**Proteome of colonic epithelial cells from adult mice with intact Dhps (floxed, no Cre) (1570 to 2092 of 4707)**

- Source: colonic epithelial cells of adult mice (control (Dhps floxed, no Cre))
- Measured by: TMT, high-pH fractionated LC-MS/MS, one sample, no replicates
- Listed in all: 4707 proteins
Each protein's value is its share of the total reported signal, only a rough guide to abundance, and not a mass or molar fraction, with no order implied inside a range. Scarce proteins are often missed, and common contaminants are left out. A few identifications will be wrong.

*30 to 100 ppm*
Gene name,Description
Aacs,Acetoacetyl-CoA synthetase
Abce1,ATP-binding cassette sub-family E member 1
Abhd12,Lysophosphatidylserine lipase ABHD12
Abhd14b,Putative protein-lysine deacylase ABHD14B
Abhd16a,Phosphatidylserine lipase ABHD16A
Abi1,Abl interactor 1
Abr,Active breakpoint cluster region-related protein
Acaca,Acetyl-CoA carboxylase 1
Acadsb,"Short/branched chain specific acyl-CoA dehydrogenase, mitochondrial"
Acat2,"Acetyl-CoA acetyltransferase, cytosolic"
Acbd5,Acyl-CoA-binding domain-containing protein 5
Acox3,Peroxisomal acyl-coenzyme A oxidase 3
Acp1,Low molecular weight phosphotyrosine protein phosphatase
Acp2,Lysosomal acid phosphatase
Acp5,Tartrate-resistant acid phosphatase type 5
Acss2,"Acetyl-coenzyme A synthetase, cytoplasmic"
Actl6a,Actin-like protein 6A
Add3,Gamma-adducin
Adss2,Adenylosuccinate synthetase isozyme 2
Adtrp,Androgen-dependent TFPI-regulating protein
Agpat1,1-acyl-sn-glycerol-3-phosphate acyltransferase alpha
Ahcyl1,S-adenosylhomocysteine hydrolase-like protein 1
Akap13,A-kinase anchor protein 13
Akr1b8,Aldose reductase-related protein 2
Aldh1l2,Mitochondrial 10-formyltetrahydrofolate dehydrogenase
Alg2,"Alpha-1,3/1,6-mannosyltransferase ALG2"
Alg9,"Alpha-1,2-mannosyltransferase ALG9"
Amt,"Aminomethyltransferase, mitochondrial"
Ank3,Ankyrin-3
Anks4b,Ankyrin repeat and SAM domain-containing protein 4B
Anp32b,Acidic leucine-rich nuclear phosphoprotein 32 family member B
Ap3b1,AP-3 complex subunit beta-1
Ap3d1,AP-3 complex subunit delta-1
Apoa2,Apolipoprotein A-II
Appl2,DCC-interacting protein 13-beta
Arfgap2,ADP-ribosylation factor GTPase-activating protein 2
Arhgef16,Rho guanine nucleotide exchange factor 16
Armc1,Armadillo repeat-containing protein 1
As3mt,Arsenite methyltransferase
Asns,Asparagine synthetase [glutamine-hydrolyzing]
Atox1,Copper transport protein ATOX1
Atp1b3,Sodium/potassium-transporting ATPase subunit beta-3
Atp2c1,Calcium-transporting ATPase type 2C member 1
Atp2c2,Calcium-transporting ATPase type 2C member 2
Atp5mk,"ATP synthase F(0) complex subunit k, mitochondrial"
Atp6v0a2,V-type proton ATPase 116 kDa subunit a 2
Atp6v1d,V-type proton ATPase subunit D
Atp6v1h,V-type proton ATPase subunit H
Atp7a,Copper-transporting ATPase 1
Atp9a,Probable phospholipid-transporting ATPase IIA
Atxn2l,Ataxin-2-like protein
B4galt4,"Beta-1,4-galactosyltransferase 4"
Bckdha,"2-oxoisovalerate dehydrogenase subunit alpha, mitochondrial"
Bckdhb,"2-oxoisovalerate dehydrogenase subunit beta, mitochondrial"
Bola3,BolA-like protein 3
Brd4,Bromodomain-containing protein 4
Bspry,B box and SPRY domain-containing protein
C2cd2l,Phospholipid transfer protein C2CD2L
Ca12,Carbonic anhydrase 12
Cad,Multifunctional protein CAD
Capg,Macrophage-capping protein
Capn13,Calpain-13
Capza1,F-actin-capping protein subunit alpha-1
Casp8,Caspase-8
Cavin1,Caveolae-associated protein 1
Ccdc51,Mitochondrial potassium channel
Cd82,CD82 antigen
Cdc5l,Cell division cycle 5-like protein
Cdipt,CDP-diacylglycerol--inositol 3-phosphatidyltransferase
Cdk9,Cyclin-dependent kinase 9
Cds1,Phosphatidate cytidylyltransferase 1
Ceacam20,Cell adhesion molecule CEACAM20
Celf1,CUGBP Elav-like family member 1
Cers2,Ceramide synthase 2
Chchd2,Coiled-coil-helix-coiled-coil-helix domain-containing protein 2
Chmp1a,Charged multivesicular body protein 1a
Ckap5,Cytoskeleton-associated protein 5
Clca3a1,Calcium-activated chloride channel regulator 3A-1
Clcc1,Chloride channel CLIC-like protein 1
Clmn,Calmin
Cluh,Clustered mitochondria protein homolog
Cndp2,Cytosolic non-specific dipeptidase
Coasy,Bifunctional coenzyme A synthase
Cog2,Conserved oligomeric Golgi complex subunit 2
Cog4,Conserved oligomeric Golgi complex subunit 4
Colgalt1,Procollagen galactosyltransferase 1
Comtd1,Catechol O-methyltransferase domain-containing protein 1
Copg2,Coatomer subunit gamma-2
Cops2,COP9 signalosome complex subunit 2
Copz1,Coatomer subunit zeta-1
Coq3,"Ubiquinone biosynthesis O-methyltransferase, mitochondrial"
Coq5,"2-methoxy-6-polyprenyl-1,4-benzoquinol methylase, mitochondrial"
Coq7,"NADPH-dependent 3-demethoxyubiquinone 3-hydroxylase, mitochondrial"
Cox14,Cytochrome c oxidase assembly protein COX14
Cox16,"Cytochrome c oxidase assembly protein COX16 homolog, mitochondrial"
Cox7a1,"Cytochrome c oxidase subunit 7A1, mitochondrial"
Cpq,Carboxypeptidase Q
Cpsf1,Cleavage and polyadenylation specificity factor subunit 1
Cpsf2,Cleavage and polyadenylation specificity factor subunit 2
Cr1l,Complement component receptor 1-like protein
Crot,Peroxisomal carnitine O-octanoyltransferase
Csde1,Cold shock domain-containing protein E1
Csnk2a1,Casein kinase II subunit alpha
Csrp1,Cysteine and glycine-rich protein 1
Cstb,Cystatin-B
Cstf3,Cleavage stimulation factor subunit 3
Cth,Cystathionine gamma-lyase
Cyb5r1,NADH-cytochrome b5 reductase 1
Cybc1,Cytochrome b-245 chaperone 1
Cyp20a1,Cytochrome P450 20A1
Cyp2c40,Cytochrome P450 2C40
Cyp2d10,Cytochrome P450 2D10
D17h6s53e,Uncharacterized protein C6orf47 homolog
Dap,Death-associated protein 1
Dbnl,Drebrin-like protein
Dcakd,Dephospho-CoA kinase domain-containing protein
Dkc1,H/ACA ribonucleoprotein complex subunit DKC1
Dnaja1,DnaJ homolog subfamily A member 1
Dnajc19,Mitochondrial import inner membrane translocase subunit TIM14
Dnajc7,DnaJ homolog subfamily C member 7
Dpm1,Dolichol-phosphate mannosyltransferase subunit 1
Dpp3,Dipeptidyl peptidase 3
Dpp4,Dipeptidyl peptidase 4
Dtymk,Thymidylate kinase
Duoxa2,Dual oxidase maturation factor 2
Dync1li2,Cytoplasmic dynein 1 light intermediate chain 2
Ecpas,Proteasome adapter and scaffold protein ECM29
Ecsit,"Evolutionarily conserved signaling intermediate in Toll pathway, mitochondrial"
Efnb1,Ephrin-B1
Egfr,Epidermal growth factor receptor
Ehd4,EH domain-containing protein 4
Eif3f,Eukaryotic translation initiation factor 3 subunit F
Eif3k,Eukaryotic translation initiation factor 3 subunit K
Eif4g2,Eukaryotic translation initiation factor 4 gamma 2
Eif4h,Eukaryotic translation initiation factor 4H
Eloc,Elongin-C
Emc10,ER membrane protein complex subunit 10
Epb41,Protein 4.1
Epb41l1,Band 4.1-like protein 1
Ephb2,Ephrin type-B receptor 2
Ergic3,Endoplasmic reticulum-Golgi intermediate compartment protein 3
Ern2,Serine/threonine-protein kinase/endoribonuclease IRE2
Esrp1,Epithelial splicing regulatory protein 1
Fads2,Acyl-CoA 6-desaturase
Fahd2a,"Oxaloacetate tautomerase Fahd2a, mitochondrial"
Fam114a1,Protein Noxp20
Fam177a1,Protein FAM177A1
Fam3a,Protein FAM3A
Far1,Fatty acyl-CoA reductase 1
Farp1,"FERM, ARHGEF and pleckstrin domain-containing protein 1"
Fars2,"Phenylalanine--tRNA ligase, mitochondrial"
Farsa,Phenylalanine--tRNA ligase alpha subunit
Farsb,Phenylalanine--tRNA ligase beta subunit
Fip1l1,Pre-mRNA 3'-end-processing factor FIP1
Flii,Protein flightless-1 homolog
Fmo2,Dimethylaniline monooxygenase [N-oxide-forming] 2
Fxn,"Frataxin, mitochondrial"
G3bp1,Ras GTPase-activating protein-binding protein 1
G3bp2,Ras GTPase-activating protein-binding protein 2
Gaa,Lysosomal alpha-glucosidase
Gadd45gip1,Large ribosomal subunit protein mL64
Gal3st2,Galactose-3-O-sulfotransferase 2
Galnt2,Polypeptide N-acetylgalactosaminyltransferase 2
Gart,Trifunctional purine biosynthetic protein adenosine-3
Gcat,"2-amino-3-ketobutyrate coenzyme A ligase, mitochondrial"
Gcsh,"Glycine cleavage system H protein, mitochondrial"
Get3,ATPase GET3
Ghitm,Growth hormone-inducible transmembrane protein
Gipc2,PDZ domain-containing protein GIPC2
Gla,Alpha-galactosidase A
Glce,D-glucuronyl C5-epimerase
Glrx3,Glutaredoxin-3
Gltp,Glycolipid transfer protein
Gna14,Guanine nucleotide-binding protein subunit alpha-14
Gnai3,Guanine nucleotide-binding protein G(i) subunit alpha-3
Gnas,Guanine nucleotide-binding protein G(s) subunit alpha isoforms XLas
Gns,N-acetylglucosamine-6-sulfatase
Golph3,Golgi phosphoprotein 3
Gorasp1,Golgi reassembly-stacking protein 1
Gpd1,"Glycerol-3-phosphate dehydrogenase [NAD(+)], cytoplasmic"
Gpr107,Protein GPR107
Gpr108,Protein GPR108
Grhpr,Glyoxylate reductase/hydroxypyruvate reductase
Grn,Progranulin
Gsta1,Glutathione S-transferase A1
Gsta3,Glutathione S-transferase A3
Gstt3,Glutathione S-transferase theta-3
Gstz1,Maleylacetoacetate isomerase
Gucy2c,Guanylyl cyclase C
Guk1,Guanylate kinase
Gvin1,Interferon-induced very large GTPase 1
Hagh,"Hydroxyacylglutathione hydrolase, mitochondrial"
Hars2,"Histidine--tRNA ligase, mitochondrial"
Hccs,Holocytochrome c-type synthase
Hdhd3,Haloacid dehalogenase-like hydrolase domain-containing protein 3
Hdhd5,Haloacid dehalogenase-like hydrolase domain-containing 5
Hgs,Hepatocyte growth factor-regulated tyrosine kinase substrate
Hint3,Adenosine 5'-monophosphoramidase HINT3
Hip1r,Huntingtin-interacting protein 1-related protein
Hnrnpul1,Heterogeneous nuclear ribonucleoprotein U-like protein 1
Htatip2,Protein HTATIP2
Iba57,"Iron-sulfur cluster assembly factor IBA57, mitochondrial"
Ide,Insulin-degrading enzyme
Ifi30,Gamma-interferon-inducible lysosomal thiol reductase
Impdh2,Inosine-5'-monophosphate dehydrogenase 2
Ints1,Integrator complex subunit 1
Ipo7,Importin-7
Kiaa0319l,Dyslexia-associated protein KIAA0319-like protein
Klc4,Kinesin light chain 4
Kpna2,Importin subunit alpha-1
Kpna3,Importin subunit alpha-4
Kras,GTPase KRas
Kyat3,Kynurenine--oxoglutarate transaminase 3
L2hgdh,"L-2-hydroxyglutarate dehydrogenase, mitochondrial"
Lamtor1,Ragulator complex protein LAMTOR1
Larp1,La-related protein 1
Larp4,La-related protein 4
Ldlr,Low-density lipoprotein receptor
Lias,"Lipoyl synthase, mitochondrial"
Llgl2,LLGL scribble cell polarity complex component 2
Lpcat3,Lysophospholipid acyltransferase 5
Lpp,Lipoma-preferred partner homolog
Lrrc1,Leucine-rich repeat-containing protein 1
Ltf,Lactotransferrin
Ly75,Lymphocyte antigen 75
Macrod1,ADP-ribose glycohydrolase MACROD1
Macroh2a1,Core histone macro-H2A.1
Magoh,Protein mago nashi homolog
Man1a1,"Mannosyl-oligosaccharide 1,2-alpha-mannosidase IA"
Map4,Microtubule-associated protein 4
Mapk3,Mitogen-activated protein kinase 3
Mapre1,Microtubule-associated protein RP/EB family member 1
Marcks,Myristoylated alanine-rich C-kinase substrate
Mat2a,S-adenosylmethionine synthase isoform type-2
Mavs,Mitochondrial antiviral-signaling protein
Mboat7,Membrane-bound acylglycerophosphatidylinositol O-acyltransferase MBOAT7
Mcat,"Malonyl-CoA-acyl carrier protein transacylase, mitochondrial"
Mep1a,Meprin A subunit alpha
Metap2,Methionine aminopeptidase 2
Mgat1,"Alpha-1,3-mannosyl-glycoprotein 2-beta-N-acetylglucosaminyltransferase"
Mgat3,"Beta-1,4-mannosyl-glycoprotein 4-beta-N-acetylglucosaminyltransferase"
Mgat4b,"Alpha-1,3-mannosyl-glycoprotein 4-beta-N-acetylglucosaminyltransferase B"
Mipep,Mitochondrial intermediate peptidase
Mlycd,"Malonyl-CoA decarboxylase, mitochondrial"
Mmab,Corrinoid adenosyltransferase MMAB
Mrpl16,Large ribosomal subunit protein uL16m
Mrpl20,Large ribosomal subunit protein bL20m
Mrpl21,Large ribosomal subunit protein bL21m
Mrpl22,Large ribosomal subunit protein uL22m
Mrpl30,Large ribosomal subunit protein uL30m
Mrpl32,Large ribosomal subunit protein bL32m
Mrpl40,Large ribosomal subunit protein mL40
Mrpl43,Large ribosomal subunit protein mL43
Mrps18b,Small ribosomal subunit protein mS40
Mrps28,Small ribosomal subunit protein bS1m
Mrps6,Small ribosomal subunit protein bS6m
Mtif2,"Translation initiation factor IF-2, mitochondrial"
Myo1b,Unconventional myosin-Ib
Myo5b,Unconventional myosin-Vb
Naca,"Nascent polypeptide-associated complex subunit alpha, muscle-specific form"
Nap1l4,Nucleosome assembly protein 1-like 4
Nasp,Nuclear autoantigenic sperm protein
Naxd,ATP-dependent (S)-NAD(P)H-hydrate dehydratase
Ndufaf7,"Protein arginine methyltransferase NDUFAF7, mitochondrial"
Nectin2,Nectin-2
Ngp,Neutrophilic granule protein
Nhsl3,NHS-like protein 3
Niban2,Protein Niban 2
Nmt1,Glycylpeptide N-tetradecanoyltransferase 1
Npepps,Puromycin-sensitive aminopeptidase
Nsun2,RNA cytosine C(5)-methyltransferase NSUN2
Nt5c,"5'(3')-deoxyribonucleotidase, cytosolic type"
Nt5c3a,Cytosolic 5'-nucleotidase 3A
Nup107,Nuclear pore complex protein Nup107
Nup214,Nuclear pore complex protein Nup214
Nup50,Nuclear pore complex protein Nup50
Nup85,Nuclear pore complex protein Nup85
Nxf1,Nuclear RNA export factor 1
Odr4,Protein odr-4 homolog
Opa3,Optic atrophy 3 protein homolog
Oxnad1,Oxidoreductase NAD-binding domain-containing protein 1
P01631,Ig kappa chain V-II region 26-10
P01727,Ig lambda-1 chain V region S43
P2rx4,P2X purinoceptor 4
Pabpn1,Polyadenylate-binding protein 2
Pafah1b1,Platelet-activating factor acetylhydrolase IB subunit beta
Pafah1b3,Platelet-activating factor acetylhydrolase IB subunit alpha1
Pam16,Mitochondrial import inner membrane translocase subunit TIM16
Papss1,Bifunctional 3'-phosphoadenosine 5'-phosphosulfate synthase 1
Parva,Alpha-parvin
Pck1,"Phosphoenolpyruvate carboxykinase, cytosolic [GTP]"
Pcna,Proliferating cell nuclear antigen
Pcyt1a,Choline-phosphate cytidylyltransferase A
Pdk1,"[Pyruvate dehydrogenase (acetyl-transferring)] kinase isozyme 1, mitochondrial"
Pdk2,"[Pyruvate dehydrogenase (acetyl-transferring)] kinase isozyme 2, mitochondrial"
Pdlim5,PDZ and LIM domain protein 5
Pex14,Peroxisomal membrane protein PEX14
Pfkl,"ATP-dependent 6-phosphofructokinase, liver type"
Pgls,6-phosphogluconolactonase
Pgm1,Phosphoglucomutase-1
Phgdh,D-3-phosphoglycerate dehydrogenase
Pigs,GPI-anchor transamidase component PIGS
Pklr,Pyruvate kinase PKLR
Plaa,Phospholipase A-2-activating protein
Plbd1,Phospholipase B-like 1
Plp2,Proteolipid protein 2
Pnp,Purine nucleoside phosphorylase
Pof1b,Protein POF1B
Polr2b,DNA-directed RNA polymerase II subunit RPB2
Postn,Periostin
Ppil1,Peptidyl-prolyl cis-trans isomerase-like 1
Ppl,Periplakin
Ppp6r3,Serine/threonine-protein phosphatase 6 regulatory subunit 3
Ppt1,Palmitoyl-protein thioesterase 1
Prcp,Lysosomal Pro-X carboxypeptidase
Prep,Prolyl endopeptidase
Prkaa1,5'-AMP-activated protein kinase catalytic subunit alpha-1
Prodh,"Proline dehydrogenase 1, mitochondrial"
Prom1,Prominin-1
Prpf31,U4/U6 small nuclear ribonucleoprotein Prp31
Prps1,Ribose-phosphate pyrophosphokinase 1
Prrc2c,Protein PRRC2C
Psmb1,Proteasome subunit beta type-1
Psmb2,Proteasome subunit beta type-2
Psmb4,Proteasome subunit beta type-4
Psmb6,Proteasome subunit beta type-6
Psmb7,Proteasome subunit beta type-7
Psmd4,26S proteasome non-ATPase regulatory subunit 4
Psme3,Proteasome activator complex subunit 3
Pspc1,Paraspeckle component 1
Ptcd2,"Pentatricopeptide repeat-containing protein 2, mitochondrial"
Ptpn1,Tyrosine-protein phosphatase non-receptor type 1
Pttg1ip,Pituitary tumor-transforming gene 1 protein-interacting protein
Qrsl1,"Glutamyl-tRNA(Gln) amidotransferase subunit A, mitochondrial"
Rab11fip1,Rab11 family-interacting protein 1
Rab21,Ras-related protein Rab-21
Rab27b,Ras-related protein Rab-27B
Rab3gap2,Rab3 GTPase-activating protein non-catalytic subunit
Rab4b,Ras-related protein Rab-4B
Rae1,mRNA export factor
Rap1a,Ras-related protein Rap-1A
Rars2,"Probable arginine--tRNA ligase, mitochondrial"
Rbm10,RNA-binding protein 10
Rbm17,Splicing factor 45
Rbm27,RNA-binding protein 27
Rbm39,RNA-binding protein 39
Rcn2,Reticulocalbin-2
Rdh14,Retinol dehydrogenase 14
Reg4,Regenerating islet-derived protein 4
Rhot1,Mitochondrial Rho GTPase 1
Rnasel,2-5A-dependent ribonuclease
Rnaset2a,Ribonuclease T2-A
Rnf213,E3 ubiquitin-protein ligase RNF213
Rnpep,Aminopeptidase B
Rp2,Protein XRP2
Rpl36,Large ribosomal subunit protein eL36
Rps26,Small ribosomal subunit protein eS26
Rras2,Ras-related protein R-Ras2
Rtn4ip1,"NAD(P)H oxidoreductase RTN4IP1, mitochondrial"
RTRAF,"RNA transcription, translation and transport factor protein"
S100a8,Protein S100-A8
Sae1,SUMO-activating enzyme subunit 1
Samhd1,Deoxynucleoside triphosphate triphosphohydrolase SAMHD1
Sar1b,Small COPII coat GTPase SAR1B
Sars1,"Serine--tRNA ligase, cytoplasmic"
Sart3,"Spliceosome associated factor 3, U4/U6 recycling protein"
Sbds,Ribosome maturation protein SBDS
Scamp1,Secretory carrier-associated membrane protein 1
Sccpdh,Saccharopine dehydrogenase-like oxidoreductase
Scd2,Stearoyl-CoA desaturase 2
Scrib,Protein scribble homolog
Sdr39u1,Epimerase family protein SDR39U1
Sec11c,Signal peptidase complex catalytic subunit SEC11C
Sel1l,Protein sel-1 homolog 1
Sel1l3,Protein sel-1 homolog 3
Selenom,Selenoprotein M
Sema4b,Semaphorin-4B
Septin7,Septin-7
Septin9,Septin-9
Sf1,Splicing factor 1
Sf3a2,Splicing factor 3A subunit 2
Sf3b6,Splicing factor 3B subunit 6
Sfxn3,Sideroflexin-3
Sfxn5,Sideroflexin-5
Shmt1,"Serine hydroxymethyltransferase, cytosolic"
Slc33a1,Acetyl-coenzyme A transporter 1
Slc35a2,UDP-galactose translocator
Slc35b3,Adenosine 3'-phospho 5'-phosphosulfate transporter 2
Slc35d1,Nucleotide sugar transporter SLC35D1
Slc38a10,Solute carrier family 38 member 10
Slc4a4,Electrogenic sodium bicarbonate cotransporter 1
Slc9a3,Sodium/hydrogen exchanger 3
Slirp,"SRA stem-loop-interacting RNA-binding protein, mitochondrial"
Sltm,SAFB-like transcription modulator
Smc2,Structural maintenance of chromosomes protein 2
Smdt1,"Essential MCU regulator, mitochondrial"
Smpd2,Sphingomyelin phosphodiesterase 2
Snrnp40,U5 small nuclear ribonucleoprotein 40 kDa protein
Snrpc,U1 small nuclear ribonucleoprotein C
Snx3,Sorting nexin-3
Snx9,Sorting nexin-9
Son,Protein SON
Sorl1,Sortilin-related receptor
Specc1,Cytospin-B
Spink1,Serine protease inhibitor Kazal-type 1
Spint1,Kunitz-type protease inhibitor 1
Srsf6,Serine/arginine-rich splicing factor 6
Ssbp1,"Single-stranded DNA-binding protein, mitochondrial"
St3gal3,"CMP-N-acetylneuraminate-beta-1,4-galactoside alpha-2,3-sialyltransferase"
Stag2,Cohesin subunit SA-2
Sugt1,Protein SGT1 homolog
Sult1b1,Sulfotransferase 1B1
Sult1c2,Sulfotransferase 1C2
Sumo1,Small ubiquitin-related modifier 1
Supt5h,Transcription elongation factor SPT5
Supv3l1,"ATP-dependent RNA helicase SUPV3L1, mitochondrial"
Syap1,Synapse-associated protein 1
Tap1,Antigen peptide transporter 1
Tapbpl,Tapasin-related protein
Tbca,Tubulin-specific chaperone A
Tbl1xr1,F-box-like/WD repeat-containing protein TBL1XR1
Tfam,"Transcription factor A, mitochondrial"
Thoc1,THO complex subunit 1
Thoc2,THO complex subunit 2
Tia1,Cytotoxic granule associated RNA binding protein TIA1
Tjp3,Tight junction protein ZO-3
Tmcc3,Transmembrane and coiled-coil domain protein 3
Tmem165,Putative divalent cation/proton antiporter TMEM165
Tmem19,Transmembrane protein 19
Tmem30b,Cell cycle control protein 50B
Tmem33,Transmembrane protein 33
Tmem41b,Transmembrane protein 41B
Tmem87b,Transmembrane protein 87B
Tmtc3,Protein O-mannosyl-transferase TMTC3
Tomm22,Mitochondrial import receptor subunit TOM22 homolog
Trappc11,Trafficking protein particle complex subunit 11
Trappc3,Trafficking protein particle complex subunit 3
Tsn,Translin
Ttc39a,Tetratricopeptide repeat protein 39A
Txnl1,Thioredoxin-like protein 1
Txnrd2,"Thioredoxin reductase 2, mitochondrial"
U2surp,U2 snRNP-associated SURP motif-containing protein
Ube2g2,Ubiquitin-conjugating enzyme E2 G2
Ubr4,E3 ubiquitin-protein ligase UBR4
Ush1c,Harmonin
Usp7,Ubiquitin carboxyl-terminal hydrolase 7
Vkorc1l1,Vitamin K epoxide reductase complex subunit 1-like protein 1
Vps13c,Intermembrane lipid transfer protein VPS13C
Vps45,Vacuolar protein sorting-associated protein 45
Vps4b,Vacuolar protein sorting-associated protein 4B
Wars2,"Tryptophan--tRNA ligase, mitochondrial"
Wasf2,Actin-binding protein WASF2
Xpnpep1,Xaa-Pro aminopeptidase 1
Xpo1,Exportin-1
Xrn2,5'-3' exoribonuclease 2
Yipf1,Protein YIPF1
Ykt6,Synaptobrevin homolog YKT6
Ywhab,14-3-3 protein beta/alpha
Zc3hav1,Zinc finger CCCH-type antiviral protein 1
Zfpl1,Zinc finger protein-like 1
Znf638,Zinc finger protein 638

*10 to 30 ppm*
Gene,Protein name
Abcf1,ATP-binding cassette sub-family F member 1
Acnat1,Acyl-coenzyme A amino acid N-acyltransferase 1
Acsl4,Long-chain-fatty-acid--CoA ligase 4
Adpgk,ADP-dependent glucokinase
Adsl,Adenylosuccinate lyase
Ano1,Anoctamin-1
Anp32e,Acidic leucine-rich nuclear phosphoprotein 32 family member E
Anxa13,Annexin A13
App,Amyloid-beta precursor protein
Aprt,Adenine phosphoribosyltransferase
Bcs1l,Mitochondrial chaperone BCS1
Cgref1,Cell growth regulator with EF hand domain protein 1
Clptm1l,Lipid scramblase CLPTM1L
Cox15,Heme A synthase COX15
Ddah1,"N(G),N(G)-dimethylarginine dimethylaminohydrolase 1"
Decr2,"Peroxisomal 2,4-dienoyl-CoA reductase [(3E)-enoyl-CoA-producing]"
Dnajc5,DnaJ homolog subfamily C member 5
Dock1,Dedicator of cytokinesis protein 1
Dpm3,Dolichol-phosphate mannosyltransferase subunit 3
Eif2a,Eukaryotic translation initiation factor 2A
Elmod2,ELMO domain-containing protein 2
Emd,Emerin
Eps8l2,Epidermal growth factor receptor kinase substrate 8-like protein 2
Fa2h,Fatty acid 2-hydroxylase
Gatad2a,Transcriptional repressor p66 alpha
Gosr2,Golgi SNAP receptor complex member 2
Gpx1,Glutathione peroxidase 1
Hnrnpll,Heterogeneous nuclear ribonucleoprotein L-like
Jchain,Immunoglobulin J chain
Lonp2,"Lon protease homolog 2, peroxisomal"
Macf1,"Microtubule-actin cross-linking factor 1, isoforms 1/2/3/4"
Man1a2,"Mannosyl-oligosaccharide 1,2-alpha-mannosidase IB"
Mpdu1,Mannose-P-dolichol utilization defect 1 protein
Mtch1,Mitochondrial carrier homolog 1
Myo18a,Unconventional myosin-XVIIIa
Nudc,Nuclear migration protein nudC
Phyh,"Phytanoyl-CoA dioxygenase, peroxisomal"
Plbd2,Putative phospholipase B-like 2
Poldip2,Polymerase delta-interacting protein 2
Ppp2cb,Serine/threonine-protein phosphatase 2A catalytic subunit beta isoform
Prkag1,5'-AMP-activated protein kinase subunit gamma-1
Prp4k,Serine/threonine-protein kinase PRP4 homolog
Pycr1,"Pyrroline-5-carboxylate reductase 1, mitochondrial"
Pycr3,Pyrroline-5-carboxylate reductase 3
Rfk,Riboflavin kinase
Satb2,DNA-binding protein SATB2
Sf3b4,Splicing factor 3B subunit 4
Sh3glb1,Endophilin-B1
Sin3a,Paired amphipathic helix protein Sin3a
Slc1a4,Neutral amino acid transporter A
Smarcd2,SWI/SNF-related matrix-associated actin-dependent regulator of chromatin subfamily D member 2
Smarce1,SWI/SNF-related matrix-associated actin-dependent regulator of chromatin subfamily E member 1
Sppl2a,Signal peptide peptidase-like 2A
Stat1,Signal transducer and activator of transcription 1
Tmco3,Transmembrane and coiled-coil domain-containing protein 3
Tmem45b,Transmembrane protein 45B
Trip12,E3 ubiquitin-protein ligase TRIP12
Usp39,Ubiquitin carboxyl-terminal hydrolase 39
Vps13a,Intermembrane lipid transfer protein VPS13A
Vps29,Vacuolar protein sorting-associated protein 29
Vti1b,Vesicle transport through interaction with t-SNAREs homolog 1B
Vwa5a,von Willebrand factor A domain-containing protein 5A